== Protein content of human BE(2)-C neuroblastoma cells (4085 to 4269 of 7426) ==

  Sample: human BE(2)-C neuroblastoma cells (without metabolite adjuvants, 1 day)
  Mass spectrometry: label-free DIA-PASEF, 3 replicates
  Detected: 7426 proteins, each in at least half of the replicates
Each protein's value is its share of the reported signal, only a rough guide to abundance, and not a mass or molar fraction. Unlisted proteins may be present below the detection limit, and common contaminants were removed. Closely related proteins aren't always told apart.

4085. TMEM38B Trimeric intracellular cation channel type B [Q9NVV0] | 24 ppm
4086. MANBA Beta-mannosidase [O00462] | 24 ppm
4087. CHAF1A Chromatin assembly factor 1 subunit A [Q13111] | 24 ppm
4088. IGSF3 Immunoglobulin superfamily member 3 [O75054] | 24 ppm
4089. GOLGA5 Golgin subfamily A member 5 [Q8TBA6] | 24 ppm
4090. NUP42 Nucleoporin NUP42 [O15504] | 24 ppm
4091. NVL Nuclear valosin-containing protein-like [O15381] | 24 ppm
4092. TAB1 TGF-beta-activated kinase 1 and MAP3K7-binding protein 1 [Q15750] | 24 ppm
4093. MED4 Mediator of RNA polymerase II transcription subunit 4 [Q9NPJ6] | 24 ppm
4094. ZNF592 Zinc finger protein 592 [Q92610] | 24 ppm
4095. CUX1 Homeobox protein cut-like 1 [P39880] | 24 ppm
4096. SPC25 Kinetochore protein Spc25 [Q9HBM1] | 24 ppm
4097. EFHD2 EF-hand domain-containing protein D2 [Q96C19] | 24 ppm
4098. STMN3 Stathmin-3 [Q9NZ72] | 24 ppm
4099. DEPTOR DEP domain-containing mTOR-interacting protein [Q8TB45] | 24 ppm
4100. PPP1R13B Apoptosis-stimulating of p53 protein 1 [Q96KQ4] | 24 ppm
4101. SETDB1 Histone-lysine N-methyltransferase SETDB1 [Q15047] | 24 ppm
4102. MEGF8 Multiple epidermal growth factor-like domains protein 8 [Q7Z7M0] | 24 ppm
4103. CHST14 Carbohydrate sulfotransferase 14 [Q8NCH0] | 24 ppm
4104. EDEM3 ER degradation-enhancing alpha-mannosidase-like protein 3 [Q9BZQ6] | 24 ppm
4105. FNBP4 Formin-binding protein 4 [Q8N3X1] | 24 ppm
4106. LRBA Lipopolysaccharide-responsive and beige-like anchor protein [P50851] | 24 ppm
4107. RIC8A Chaperone Ric-8A [Q9NPQ8] | 24 ppm
4108. ZMIZ1 Zinc finger MIZ domain-containing protein 1 [Q9ULJ6] | 24 ppm
4109. CUSTOS Protein CUSTOS [Q96C57] | 24 ppm
4110. REEP6 Receptor expression-enhancing protein 6 [Q96HR9] | 24 ppm
4111. PKN2 Serine/threonine-protein kinase N2 [Q16513] | 24 ppm
4112. NDUFAF5 Arginine-hydroxylase NDUFAF5, mitochondrial [Q5TEU4] | 24 ppm
4113. GOPC Golgi-associated PDZ and coiled-coil motif-containing protein [Q9HD26] | 24 ppm
4114. IRF2BP1 Interferon regulatory factor 2-binding protein 1 [Q8IU81] | 24 ppm
4115. LZIC Protein LZIC [Q8WZA0] | 23 ppm
4116. EBF3 Transcription factor COE3 [Q9H4W6] | 23 ppm
4117. HMBS Porphobilinogen deaminase [P08397] | 23 ppm
4118. NOM1 Nucleolar MIF4G domain-containing protein 1 [Q5C9Z4] | 23 ppm
4119. FASTKD1 FAST kinase domain-containing protein 1, mitochondrial [Q53R41] | 23 ppm
4120. MEN1 Menin [O00255] | 23 ppm
4121. PPFIBP1 Liprin-beta-1 [Q86W92] | 23 ppm
4122. GRID1 Glutamate receptor ionotropic, delta-1 [Q9ULK0] | 23 ppm
4123. RNASEH2C Ribonuclease H2 subunit C [Q8TDP1] | 23 ppm
4124. WASF1 Actin-binding protein WASF1 [Q92558] | 23 ppm
4125. FN3KRP Ketosamine-3-kinase [Q9HA64] | 23 ppm
4126. METTL3 N(6)-adenosine-methyltransferase catalytic subunit METTL3 [Q86U44] | 23 ppm
4127. SYNE2 Nesprin-2 [Q8WXH0] | 23 ppm
4128. INTS2 Integrator complex subunit 2 [Q9H0H0] | 23 ppm
4129. FAM177A1 Protein FAM177A1 [Q8N128] | 23 ppm
4130. EPHX1 Epoxide hydrolase 1 [P07099] | 23 ppm
4131. SAMD4B Protein Smaug homolog 2 [Q5PRF9] | 23 ppm
4132. RNF25 E3 ubiquitin-protein ligase RNF25 [Q96BH1] | 23 ppm
4133. SS18 Protein SSXT [Q15532] | 23 ppm
4134. NSMCE2 E3 SUMO-protein ligase NSE2 [Q96MF7] | 23 ppm
4135. PITHD1 PITH domain-containing protein 1 [Q9GZP4] | 23 ppm
4136. PRUNE1 Exopolyphosphatase PRUNE1 [Q86TP1] | 23 ppm
4137. KLC2 Kinesin light chain 2 [Q9H0B6] | 23 ppm
4138. SLAIN2 SLAIN motif-containing protein 2 [Q9P270] | 23 ppm
4139. ICA1 Islet cell autoantigen 1 [Q05084] | 23 ppm
4140. PANK4 4'-phosphopantetheine phosphatase [Q9NVE7] | 23 ppm
4141. NECAP2 Adaptin ear-binding coat-associated protein 2 [Q9NVZ3] | 23 ppm
4142. NMT2 Glycylpeptide N-tetradecanoyltransferase 2 [O60551] | 23 ppm
4143. TAF2 Transcription initiation factor TFIID subunit 2 [Q6P1X5] | 23 ppm
4144. GSK3A Glycogen synthase kinase-3 alpha [P49840] | 23 ppm
4145. INTS12 Integrator complex subunit 12 [Q96CB8] | 23 ppm
4146. ZNF292 Zinc finger protein 292 [O60281] | 23 ppm
4147. LMBR1 Limb region 1 protein homolog [Q8WVP7] | 23 ppm
4148. RALGAPA1 Ral GTPase-activating protein subunit alpha-1 [Q6GYQ0] | 23 ppm
4149. SNX4 Sorting nexin-4 [O95219] | 23 ppm
4150. LPGAT1 Acyl-CoA:lysophosphatidylglycerol acyltransferase 1 [Q92604] | 23 ppm
4151. NQO2 Ribosyldihydronicotinamide dehydrogenase [quinone] [P16083] | 23 ppm
4152. SMC5 Structural maintenance of chromosomes protein 5 [Q8IY18] | 23 ppm
4153. PPP3R1 Calcineurin subunit B type 1 [P63098] | 23 ppm
4154. AIFM2 Ferroptosis suppressor protein 1 [Q9BRQ8] | 23 ppm
4155. RPE Ribulose-phosphate 3-epimerase [Q96AT9] | 23 ppm
4156. UNC13B Protein unc-13 homolog B [O14795] | 23 ppm
4157. PFDN1 Prefoldin subunit 1 [O60925] | 23 ppm
4158. HELZ Probable helicase with zinc finger domain [P42694] | 23 ppm
4159. TRMT11 tRNA (guanine(10)-N(2))-methyltransferase TRMT11 [Q7Z4G4] | 23 ppm
4160. CD200 OX-2 membrane glycoprotein [P41217] | 23 ppm
4161. TIMELESS Protein timeless homolog [Q9UNS1] | 23 ppm
4162. LIMD2 LIM domain-containing protein 2 [Q9BT23] | 23 ppm
4163. APIP Methylthioribulose-1-phosphate dehydratase [Q96GX9] | 23 ppm
4164. ERCC2 General transcription and DNA repair factor IIH helicase subunit XPD [P18074] | 23 ppm
4165. INTS4 Integrator complex subunit 4 [Q96HW7] | 23 ppm
4166. ROR2 Tyrosine-protein kinase transmembrane receptor ROR2 [Q01974] | 23 ppm
4167. PAAF1 Proteasomal ATPase-associated factor 1 [Q9BRP4] | 23 ppm
4168. FHOD1 FH1/FH2 domain-containing protein 1 [Q9Y613] | 23 ppm
4169. MYO5A Unconventional myosin-Va [Q9Y4I1] | 23 ppm
4170. ERC1 ELKS/Rab6-interacting/CAST family member 1 [Q8IUD2] | 23 ppm
4171. AGO4 Protein argonaute-4 [Q9HCK5] | 23 ppm
4172. PECR Peroxisomal trans-2-enoyl-CoA reductase [Q9BY49] | 23 ppm
4173. GTF2B Transcription initiation factor IIB [Q00403] | 23 ppm
4174. OGFOD3 2-oxoglutarate and iron-dependent oxygenase domain-containing protein 3 [Q6PK18] | 23 ppm
4175. CPSF4 Cleavage and polyadenylation specificity factor subunit 4 [O95639] | 23 ppm
4176. RAB12 Ras-related protein Rab-12 [Q6IQ22] | 23 ppm
4177. RWDD4 RWD domain-containing protein 4 [Q6NW29] | 23 ppm
4178. PRMT3 Protein arginine N-methyltransferase 3 [O60678] | 23 ppm
4179. MTCL1 Microtubule cross-linking factor 1 [Q9Y4B5] | 23 ppm
4180. PMF1 Polyamine-modulated factor 1 [Q6P1K2] | 23 ppm
4181. IKBKB Inhibitor of nuclear factor kappa-B kinase subunit beta [O14920] | 23 ppm
4182. FXR2 RNA-binding protein FXR2 [P51116] | 23 ppm
4183. SAAL1 Protein SAAL1 [Q96ER3] | 23 ppm
4184. SLC19A1 Reduced folate transporter [P41440] | 23 ppm
4185. TRIM33 E3 ubiquitin-protein ligase TRIM33 [Q9UPN9] | 23 ppm
4186. ATP11B Phospholipid-transporting ATPase IF [Q9Y2G3] | 23 ppm
4187. TJP1 Tight junction protein 1 [Q07157] | 23 ppm
4188. TCEAL4 Transcription elongation factor A protein-like 4 [Q96EI5] | 23 ppm
4189. GALK2 N-acetylgalactosamine kinase [Q01415] | 23 ppm
4190. ZWILCH Protein zwilch homolog [Q9H900] | 23 ppm
4191. HIRA Protein HIRA [P54198] | 23 ppm
4192. BCAP29 B-cell receptor-associated protein 29 [Q9UHQ4] | 23 ppm
4193. URI1 Unconventional prefoldin RPB5 interactor 1 [O94763] | 23 ppm
4194. RNF13 E3 ubiquitin-protein ligase RNF13 [O43567] | 23 ppm
4195. RBBP6 E3 ubiquitin-protein ligase RBBP6 [Q7Z6E9] | 23 ppm
4196. PRCC Proline-rich protein PRCC [Q92733] | 23 ppm
4197. SPAST Spastin [Q9UBP0] | 23 ppm
4198. TTL Tubulin--tyrosine ligase [Q8NG68] | 23 ppm
4199. NT5C3B 7-methylguanosine phosphate-specific 5'-nucleotidase [Q969T7] | 23 ppm
4200. TIMP1 Metalloproteinase inhibitor 1 [P01033] | 22 ppm
4201. TOR2A Torsin-2A [Q5JU69] | 22 ppm
4202. ANK1 Ankyrin-1 [P16157] | 22 ppm
4203. MED23 Mediator of RNA polymerase II transcription subunit 23 [Q9ULK4] | 22 ppm
4204. COG1 Conserved oligomeric Golgi complex subunit 1 [Q8WTW3] | 22 ppm
4205. HINT3 Adenosine 5'-monophosphoramidase HINT3 [Q9NQE9] | 22 ppm
4206. MLH1 DNA mismatch repair protein Mlh1 [P40692] | 22 ppm
4207. C17orf75 Protein Njmu-R1 [Q9HAS0] | 22 ppm
4208. UCKL1 Uridine-cytidine kinase-like 1 [Q9NWZ5] | 22 ppm
4209. CBLB E3 ubiquitin-protein ligase CBL-B [Q13191] | 22 ppm
4210. OSGEP tRNA N6-adenosine threonylcarbamoyltransferase [Q9NPF4] | 22 ppm
4211. KLHL9 Kelch-like protein 9 [Q9P2J3] | 22 ppm
4212. TMED8 Protein TMED8 [Q6PL24] | 22 ppm
4213. SDCBP Syntenin-1 [O00560] | 22 ppm
4214. CHMP6 Charged multivesicular body protein 6 [Q96FZ7] | 22 ppm
4215. KBTBD6 Kelch repeat and BTB domain-containing protein 6 [Q86V97] | 22 ppm
4216. CDC42EP3 Cdc42 effector protein 3 [Q9UKI2] | 22 ppm
4217. CAAP1 Caspase activity and apoptosis inhibitor 1 [Q9H8G2] | 22 ppm
4218. RAB27B Ras-related protein Rab-27B [O00194] | 22 ppm
4219. D2HGDH D-2-hydroxyglutarate dehydrogenase, mitochondrial [Q8N465] | 22 ppm
4220. GOLM1 Golgi membrane protein 1 [Q8NBJ4] | 22 ppm
4221. TP53RK EKC/KEOPS complex subunit TP53RK [Q96S44] | 22 ppm
4222. SRPK2 SRSF protein kinase 2 [P78362] | 22 ppm
4223. ARHGEF1 Rho guanine nucleotide exchange factor 1 [Q92888] | 22 ppm
4224. RCE1 CAAX prenyl protease 2 [Q9Y256] | 22 ppm
4225. ARL6IP6 ADP-ribosylation factor-like protein 6-interacting protein 6 [Q8N6S5] | 22 ppm
4226. HEATR5B HEAT repeat-containing protein 5B [Q9P2D3] | 22 ppm
4227. PPIL3 Peptidyl-prolyl cis-trans isomerase-like 3 [Q9H2H8] | 22 ppm
4228. GINS3 DNA replication complex GINS protein PSF3 [Q9BRX5] | 22 ppm
4229. PPFIA3 Liprin-alpha-3 [O75145] | 22 ppm
4230. WDR55 WD repeat-containing protein 55 [Q9H6Y2] | 22 ppm
4231. FBXO7 F-box only protein 7 [Q9Y3I1] | 22 ppm
4232. GIT1 ARF GTPase-activating protein GIT1 [Q9Y2X7] | 22 ppm
4233. SUV39H1 Histone-lysine N-methyltransferase SUV39H1 [O43463] | 22 ppm
4234. MIDEAS Mitotic deacetylase-associated SANT domain protein [Q6PJG2] | 22 ppm
4235. MTERF4 Transcription termination factor 4, mitochondrial [Q7Z6M4] | 22 ppm
4236. ZNF462 Zinc finger protein 462 [Q96JM2] | 22 ppm
4237. CAMKK2 Calcium/calmodulin-dependent protein kinase kinase 2 [Q96RR4] | 22 ppm
4238. TAOK1 Serine/threonine-protein kinase TAO1 [Q7L7X3] | 22 ppm
4239. PPP1R12B Protein phosphatase 1 regulatory subunit 12B [O60237] | 22 ppm
4240. RNF14 E3 ubiquitin-protein ligase RNF14 [Q9UBS8] | 22 ppm
4241. AMFR E3 ubiquitin-protein ligase AMFR [Q9UKV5] | 22 ppm
4242. SLC25A19 Mitochondrial thiamine pyrophosphate carrier [Q9HC21] | 22 ppm
4243. TRIM24 Transcription intermediary factor 1-alpha [O15164] | 22 ppm
4244. HABP4 Intracellular hyaluronan-binding protein 4 [Q5JVS0] | 22 ppm
4245. FTSJ1 tRNA (cytidine(32)/guanosine(34)-2'-O)-methyltransferase [Q9UET6] | 22 ppm
4246. CCDC22 Coiled-coil domain-containing protein 22 [O60826] | 22 ppm
4247. RAP2A Ras-related protein Rap-2a [P10114] | 22 ppm
4248. CDCA2 Cell division cycle-associated protein 2 [Q69YH5] | 22 ppm
4249. PLCB3 1-phosphatidylinositol 4,5-bisphosphate phosphodiesterase beta-3 [Q01970] | 22 ppm
4250. SCAF8 SR-related and CTD-associated factor 8 [Q9UPN6] | 22 ppm
4251. GDE1 Glycerophosphodiester phosphodiesterase 1 [Q9NZC3] | 22 ppm
4252. RABEP2 Rab GTPase-binding effector protein 2 [Q9H5N1] | 22 ppm
4253. NECTIN2 Nectin-2 [Q92692] | 22 ppm
4254. ABI2 Abl interactor 2 [Q9NYB9] | 22 ppm
4255. SMAP1 Stromal membrane-associated protein 1 [Q8IYB5] | 22 ppm
4256. RAB3GAP1 Rab3 GTPase-activating protein catalytic subunit [Q15042] | 22 ppm
4257. ACTR3B Actin-related protein 3B [Q9P1U1] | 22 ppm
4258. UNC119B Protein unc-119 homolog B [A6NIH7] | 22 ppm
4259. PBX2 Pre-B-cell leukemia transcription factor 2 [P40425] | 22 ppm
4260. ERCC6L DNA excision repair protein ERCC-6-like [Q2NKX8] | 22 ppm
4261. LACTB Serine beta-lactamase-like protein LACTB, mitochondrial [P83111] | 22 ppm
4262. CXADR Coxsackievirus and adenovirus receptor [P78310] | 22 ppm
4263. PIK3R4 Phosphoinositide 3-kinase regulatory subunit 4 [Q99570] | 22 ppm
4264. PTPN12 Tyrosine-protein phosphatase non-receptor type 12 [Q05209] | 22 ppm
4265. TKFC Triokinase/FMN cyclase [Q3LXA3] | 22 ppm
4266. SETMAR Histone-lysine N-methyltransferase SETMAR [Q53H47] | 22 ppm
4267. EEF2K Eukaryotic elongation factor 2 kinase [O00418] | 22 ppm
4268. CTAGE1 cTAGE family member 2 [Q96RT6] | 22 ppm
4269. TSSC4 U5 small nuclear ribonucleoprotein TSSC4 [Q9Y5U2] | 22 ppm